# DNA replication complex GINS protein PSF3 (GINS3), Homo sapiens (entries 1 to 231 of 462)

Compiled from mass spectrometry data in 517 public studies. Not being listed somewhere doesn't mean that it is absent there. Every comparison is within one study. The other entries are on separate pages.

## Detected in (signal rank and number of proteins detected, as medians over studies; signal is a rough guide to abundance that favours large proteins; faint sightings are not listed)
hESC-derived organoids	rank 980 of 7200 (1 study)
RS4;11 cells	rank 1000 of 5800 (1 study)
VL-17A cells	rank 1100 of 6100 (1 study)
SEM cells	rank 1300 of 8100 (1 study)
PL-21 cells	rank 1200 of 5700 (1 study)
BeWo b30 cells	rank 1000 of 4000 (1 study)
QBI-293 cells	rank 1500 of 7000 (1 study)
OVCAR-8 cells	rank 1400 of 6300 (2 studies, 1100 to 1700)
T-ALL cells	rank 1500 of 7500 (1 study)
soleus muscle	rank 1400 of 5800 (1 study)
HCT-15 cells	rank 1400 of 5900 (2 studies, 360 to 2500)
KG-1a cells	rank 1500 of 6000 (1 study)
SD-1 cells	rank 1500 of 5700 (1 study)
KG-1 cells	rank 1500 of 6000 (1 study)
MOLT-4 cells	rank 1500 of 5600 (2 studies, 1300 to 1700)
SKM-1 cells	rank 1500 of 6000 (1 study)
OCI-AML2 cells	rank 1600 of 6100 (1 study)
OV81.2 cells	rank 1700 of 7200 (1 study)
SK-OV-3 cells	rank 850 of 1700 (3 studies, 610 to 3300)
MEL202 R625G-DEG cells	rank 1900 of 7900 (1 study)
LM2 cells	rank 1900 of 7400 (1 study)
MOLM-13 cells	rank 2000 of 7600 (2 studies)
HEL92.1.7 cells	rank 1700 of 5800 (1 study)
embryoid bodies	rank 2000 of 7200 (1 study)
Flp-In 293 cells	rank 2000 of 7700 (1 study)
SIG-M5 cells	rank 1800 of 5800 (1 study)
UT-7 cells	rank 1800 of 5900 (1 study)
A2780 cells	rank 1900 of 6100 (4 studies, 820 to 2400)
HUVEC-CS cells	rank 1800 of 5900 (1 study)
MelJuSo cells	rank 2000 of 6700 (1 study)
telencephalic organoids	rank 1800 of 5900 (1 study)
HEK293T cells	rank 1800 of 5400 (42 studies, middle half 1400 to 2400)
HK-2 cells (Homo sapiens with Severe acute respiratory syndrome coronavirus 2)	rank 1600 of 4300 (1 study)
U2OS cells	rank 2000 of 6700 (12 studies, middle half 1800 to 2600)
EOL-1 cells	rank 1900 of 5900 (1 study)
PLB-985 cells	rank 1900 of 5900 (1 study)
SET-2 cells	rank 1900 of 5900 (1 study)
HEK293 Flp-In cells	rank 2300 of 8400 (1 study)
HMC3 cells	rank 2200 of 8100 (2 studies, 1700 to 2700)
neural progenitor cells	rank 2100 of 7300 (3 studies, 1700 to 2500)
RC-K8 cells	rank 2200 of 7800 (1 study)
SU-DIPGXIII cells	rank 1300 of 2600 (1 study)
T-REx-293 cells	rank 2100 of 7100 (2 studies, 2000 to 2300)
OCI-AML5 cells	rank 2000 of 5900 (1 study)
NT2 cells	rank 2000 of 6100 (2 studies, 1500 to 2500)
NB4 cells	rank 2000 of 6000 (1 study)
lymphoma cell lines	rank 2500 of 9100 (1 study)
Huh7 cells (Homo sapiens with MERS coronavirus)	rank 2200 of 6900 (1 study)
293T cells (Homo sapiens with Severe acute respiratory syndrome coronavirus 2)	rank 2300 of 7600 (1 study)
SK-N-BE(2) cells	rank 2200 of 6600 (2 studies, 1700 to 2600)
AC16 cells (Homo sapiens with Severe acute respiratory syndrome coronavirus 2)	rank 1800 of 4400 (1 study)
Jurkat cells	rank 2100 of 5900 (18 studies, middle half 1600 to 2600)
HL-60 cells	rank 2100 of 5800 (2 studies)
GSC456 glioblastoma stem cells	rank 2300 of 7000 (1 study)
cervical squamous cell carcinoma cells	rank 2200 of 6300 (1 study)
colorectal cancer organoids	rank 2200 of 6300 (2 studies, 1300 to 3100)
OCI-AML3 cells	rank 2000 of 5200 (2 studies, 1800 to 2200)
JSQ-3 cells	rank 1600 of 3300 (1 study)
NALM-6 cells	rank 2500 of 8100 (1 study)
AMO-1 cells	rank 1800 of 3900 (2 studies, 740 to 2800)
PNT1A cells	rank 2000 of 5300 (1 study)
NCI-H660 cells	rank 2700 of 9500 (1 study)
SK-N-BE(2)-C cells	rank 2000 of 4700 (1 study)
Huh7 xenograft tumor (Homo sapiens with Mus musculus)	rank 1900 of 4400 (1 study)
pluripotent stem cells	rank 2200 of 5600 (1 study)
induced pluripotent stem cells	rank 2500 of 7800 (10 studies, middle half 2000 to 2700)
A549-hACE2 cells (Homo sapiens with Severe acute respiratory syndrome coronavirus 2)	rank 2400 of 6700 (1 study)
HMy2.C1R cells	rank 2600 of 7700 (1 study)
1BR3-hTERT cells	rank 2500 of 7400 (1 study)
K029A cells	rank 2300 of 6300 (1 study)
embryonic stem cells	rank 2500 of 7200 (5 studies, 2100 to 3700)
ML-2 cells	rank 2300 of 5800 (1 study)
A549-hACE2 cells	rank 2400 of 6700 (1 study)
Kasumi-1 cells	rank 2300 of 5900 (1 study)
cancer cell lines	rank 2500 of 6900 (2 studies, 1900 to 3100)
mammary epithelial and breast cancer cell lines	rank 2000 of 4300 (1 study)
293T cells	rank 2200 of 5400 (2 studies, 2100 to 2400)
naive pluripotent stem cells	rank 2000 of 4300 (1 study)
mobilized peripheral blood CD34+ cells	rank 2800 of 8300 (1 study)
22Rv1 cells	rank 2200 of 5100 (8 studies, middle half 1500 to 2700)
blastocyst	rank 2400 of 5800 (1 study)
A549 cells (Homo sapiens with Simian adenovirus Y25 with Severe acute respiratory syndrome coronavirus 2)	rank 2500 of 6400 (1 study)
H441 cells	rank 2800 of 7700 (2 studies, 2500 to 3000)
AC16 cells	rank 2500 of 6500 (2 studies, 2200 to 2800)
HCC1937 cells	rank 2000 of 4100 (1 study)
neuroblastoma cells	rank 1900 of 3800 (1 study)
stem cell-derived islets	rank 2200 of 4700 (1 study)
MDA-MB-415 cells	rank 2000 of 4000 (1 study)
glioblastoma cells	rank 2300 of 5400 (2 studies, 2200 to 2500)
SQ20B cells	rank 1800 of 3200 (1 study)
MM6 cells	rank 2500 of 5900 (1 study)
Mono-Mac-6 cells	rank 2500 of 6000 (1 study)
MV4-11 cells	rank 2600 of 6700 (5 studies, 1900 to 2800)
RKO cells	rank 2700 of 7100 (4 studies, 1900 to 3300)
C-28/I2 cells	rank 2000 of 3800 (1 study)
T24 cells	rank 2800 of 7700 (2 studies, 2000 to 3600)
1321N1 cells	rank 3400 of 11000 (1 study)
OCI-Ly1 cells	rank 2900 of 7900 (1 study)
Patu-T cells	rank 1700 of 2800 (1 study)
HEK293T cells (Homo sapiens with Severe acute respiratory syndrome coronavirus 2)	rank 2400 of 5200 (1 study)
HEK293 cells	rank 2600 of 6400 (37 studies, middle half 2100 to 3100)
cultured breast cell line	rank 2700 of 6900 (1 study)
SKOV3-IP1 cells	rank 2600 of 6300 (1 study)
A549-ACE2 cells	rank 2400 of 5400 (2 studies, 2000 to 2800)
GP2d cells	rank 2600 of 6200 (1 study)
A549 cells (Homo sapiens with Influenza B virus)	rank 2400 of 5300 (1 study)
A1847 cells	rank 2200 of 4400 (1 study)
SW480 cells	rank 3000 of 7900 (5 studies, 2300 to 4000)
JJN-3 cells	rank 3100 of 8400 (1 study)
ME-1 cells	rank 2600 of 5800 (1 study)
KYSE-270 cells	rank 3100 of 8300 (1 study)
EA.hy926 cells	rank 3000 of 7900 (2 studies, 2100 to 3900)
A549 cells (Homo sapiens with Severe acute respiratory syndrome coronavirus 2)	rank 2300 of 4500 (3 studies, 2200 to 2400)
A549-ACE2 cells (Homo sapiens with Severe acute respiratory syndrome coronavirus 2)	rank 2500 of 5400 (2 studies, 2000 to 3000)
A549 cells	rank 2800 of 6500 (21 studies, middle half 2100 to 3500)
Caco-2 cells	rank 2600 of 5700 (4 studies, 2100 to 4100)
iPS cells	rank 2900 of 7100 (2 studies, 2700 to 3200)
OCI cells	rank 1900 of 2900 (1 study)
BLM cells	rank 3100 of 7700 (1 study)
Ramos cells	rank 2800 of 6600 (3 studies, 1600 to 4300)
LNCaP cells	rank 2800 of 6600 (3 studies, 1600 to 4000)
Expi293F cells	rank 2000 of 3400 (1 study)
RD cells	rank 3100 of 7700 (2 studies, 2700 to 3500)
MD55A3 cells	rank 3100 of 7700 (1 study)
IGROV1 cells	rank 2600 of 5200 (1 study)
SK-MEL-239 cells	rank 2400 of 4700 (1 study)
ChiPS4 cells	rank 2200 of 3900 (1 study)
MIA PaCa-2 cells	rank 2800 of 6100 (5 studies, 2400 to 3600)
SK-N-BE(2) cells (Homo sapiens with Human alphaherpesvirus 3)	rank 2700 of 5600 (1 study)
HMEC-1 cells	rank 2100 of 3300 (1 study)
SNU-C5 cells	rank 3200 of 8000 (1 study)
HGEK-16 gingival keratinocytes (Homo sapiens with Aggregatibacter aphrophilus with Aggregatibacter actinomycetemcomitans)	rank 2100 of 3300 (1 study)
Huh7 cells (Homo sapiens with Severe acute respiratory syndrome coronavirus 2)	rank 3200 of 7600 (1 study)
HGEK-16 gingival keratinocytes (Homo sapiens with Aggregatibacter actinomycetemcomitans)	rank 2100 of 3300 (1 study)
UM-UC-3 cells	rank 2600 of 5200 (1 study)
DU145 cells	rank 2900 of 6200 (2 studies, 1900 to 3800)
stem cell-derived cerebral organoids	rank 2700 of 5600 (1 study)
prostate cancer cells	rank 3300 of 8400 (2 studies, 2700 to 4000)
OMM2.5 cells	rank 2100 of 3400 (1 study)
CD4+ T cells	rank 3200 of 7700 (2 studies, 2800 to 3700)
neural stem cells	rank 3400 of 8400 (2 studies, 2400 to 4300)
NCI-H1568 cells	rank 3100 of 7200 (1 study)
SNU-C5 cells (Homo sapiens with Escherichia coli)	rank 3500 of 9100 (1 study)
colon cancer cells	rank 2900 of 6100 (1 study)
A549 cells (Homo sapiens with Influenza A virus)	rank 2800 of 5600 (3 studies, 2700 to 3900)
U937 cells	rank 2700 of 5400 (6 studies, 1600 to 3700)
HAP1 cells	rank 3100 of 7100 (9 studies, middle half 2400 to 3500)
HGEK-16 gingival keratinocytes (Homo sapiens with Aggregatibacter aphrophilus)	rank 2200 of 3300 (1 study)
LX-2 cells	rank 3200 of 7300 (2 studies, 2600 to 3800)
hCMEC/D3 cells	rank 2800 of 5500 (2 studies, 2000 to 3600)
HepG2 cells	rank 3200 of 7200 (13 studies, middle half 2300 to 3800)
TIG-3 cells	rank 3100 of 6700 (1 study)
NLF cells	rank 2300 of 3600 (1 study)
ALL-SIL cells	rank 2200 of 3300 (1 study)
HPB-ALL cells	rank 2200 of 3200 (1 study)
MCF-7 cells	rank 3000 of 6100 (16 studies, middle half 2300 to 3500)
HCT116 cells	rank 3000 of 6300 (17 studies, middle half 2900 to 3600)
Huh7 cells (Homo sapiens with SARS coronavirus)	rank 3100 of 6500 (1 study)
A431/CCKBR cells	rank 2300 of 3500 (1 study)
U1 cells (Homo sapiens with Human immunodeficiency virus 1)	rank 3100 of 6400 (1 study)
H9 embryonic stem cells	rank 2600 of 4600 (1 study)
MO3.13 cells	rank 2200 of 3200 (1 study)
diffuse intrinsic pontine glioma cells	rank 2500 of 4100 (1 study)
LOUCY cells	rank 2400 of 3600 (1 study)
cerebral organoids	rank 3200 of 6800 (3 studies, 2600 to 5200)
A431 cells	rank 3100 of 6200 (4 studies, 1400 to 3700)
NCI-H1975 cells	rank 3500 of 7900 (1 study)
DLD-1 cells	rank 2700 of 4600 (5 studies, 2000 to 3100)
SNU-423 cells	rank 3200 of 6600 (1 study)
Caco-2 cells (Homo sapiens with Severe acute respiratory syndrome coronavirus 2)	rank 2700 of 4900 (3 studies, 2300 to 4200)
ES-2 cells	rank 2800 of 4800 (1 study)
OECM-1 cells	rank 3200 of 6700 (1 study)
BT-474 cells	rank 3100 of 6100 (3 studies, 3100 to 3800)
K562 cells	rank 3100 of 6200 (17 studies, middle half 2700 to 3700)
Hep3B2.1-7 cells	rank 3200 of 6600 (1 study)
SK-MEL-147 cells	rank 3600 of 8000 (1 study)
MDA-MB-231 cells	rank 3200 of 6400 (9 studies, middle half 3200 to 3300)
H460 cells	rank 3200 of 6500 (1 study)
Mast97 cells	rank 3800 of 8700 (1 study)
A549-ACE2 cells (Homo sapiens with Severe acute respiratory syndrome-related coronavirus)	rank 3000 of 5700 (1 study)
double-positive cells	rank 3100 of 5800 (1 study)
teratoma	rank 2400 of 3400 (1 study)
HT-29 cells	rank 3700 of 8300 (4 studies, 3500 to 4200)
Huh7 cells	rank 3500 of 7500 (8 studies, middle half 3100 to 4200)
A375 cells	rank 3200 of 6100 (9 studies, middle half 2700 to 3500)
HEK293A cells	rank 2700 of 4400 (1 study)
luminal progenitor cells	rank 3200 of 5800 (1 study)
SH-SY5Y cells	rank 3600 of 7500 (10 studies, middle half 3000 to 4100)
OPM-2 cells	rank 3700 of 8100 (1 study)
JHOC-5 cells	rank 3500 of 6900 (2 studies, 2300 to 4600)
SW620 cells	rank 3500 of 7200 (2 studies, 2600 to 4500)
T2 cells	rank 2900 of 4700 (1 study)
SK-MEL-28 cells	rank 4300 of 11000 (1 study)
CCRF-CEM cells	rank 2500 of 3600 (1 study)
A549 cells (Homo sapiens with Human adenovirus C serotype 5)	rank 3200 of 5600 (1 study)
iPSC-derived cardiomyocyte differentiation culture	rank 2800 of 4400 (1 study)
iPSC-derived cardiomyocytes	rank 3900 of 8600 (2 studies, 3400 to 4500)
AML cells	rank 3200 of 5700 (3 studies, 2800 to 4400)
Flp-In T-REx 293 cells	rank 3800 of 8300 (1 study)
EGI-1 cells	rank 3200 of 5800 (1 study)
glioma stem cells	rank 3900 of 8500 (2 studies, 3700 to 4100)
MDA-MB-231-LM2 cells	rank 3200 of 5600 (1 study)
MAST109 cells	rank 4000 of 8700 (1 study)
iPSC-derived midbrain progenitor cells	rank 3500 of 6700 (1 study)
LS1034 cells	rank 3800 of 7900 (1 study)
NCI-H2030 cells	rank 3400 of 6500 (2 studies, 3100 to 3800)
OV231 cells	rank 3600 of 7200 (1 study)
CD8+ CAR-T cells	rank 3400 of 6400 (1 study)
RCC4 cells	rank 3400 of 6300 (1 study)
Burkitt lymphoma tumor	rank 3000 of 4900 (1 study)
DAOY cells	rank 3300 of 5900 (2 studies, 3100 to 3600)
trophoblast stem cells	rank 3100 of 5200 (2 studies, 2600 to 3700)
HaCaT cells	rank 4000 of 8400 (3 studies, 3100 to 4500)
hTERT RPE-1 cells	rank 3900 of 7800 (2 studies, 2900 to 4800)
HPAC cells	rank 3400 of 6100 (1 study)
HEL cells	rank 3200 of 5500 (1 study)
LP-1 cells	rank 4000 of 8100 (1 study)
THP-1 cells	rank 3500 of 6200 (6 studies, 1800 to 4200)
H1299 cells	rank 3400 of 5900 (2 studies, 2600 to 4100)
ovarian clear cell carcinoma cells	rank 3500 of 6100 (1 study)
HT-1080 cells	rank 4000 of 8200 (3 studies, 2800 to 5000)
KCNR cells	rank 4100 of 8700 (1 study)
iPSC-derived cardiac cells	rank 3700 of 6800 (1 study)
OE33 cells	rank 3300 of 5500 (1 study)
iPSC-derived astrocytes (Homo sapiens with JC polyomavirus)	rank 3900 of 7600 (1 study)
GAMG cells	rank 3900 of 7400 (1 study)
EBC-1 cells	rank 3800 of 7100 (1 study)
Hs 578T cells	rank 3400 of 5500 (1 study)
BT-549 cells	rank 3900 of 7500 (1 study)
T47D cells	rank 3400 of 5600 (3 studies, 1800 to 3500)
melanoma cells	rank 3900 of 7400 (1 study)